**Leucine--tRNA ligase (leuS) in Methanococcus maripaludis [Q6LZD2]**

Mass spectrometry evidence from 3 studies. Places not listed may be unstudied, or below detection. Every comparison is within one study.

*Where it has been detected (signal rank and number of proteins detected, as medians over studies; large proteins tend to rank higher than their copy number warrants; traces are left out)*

cultured cells — #420 of 730 (3 studies, 400 to 510)
cultured cells (Methanococcus maripaludis with Desulfovibrio vulgaris) — #2100 of 3000 (1 study)

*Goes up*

HR2 coculture sample 300 vs ancestral coculture — syntrophic coculture of Methanococcus maripaludis and Desulfovibrio vulgaris — 2.5-fold (n=5)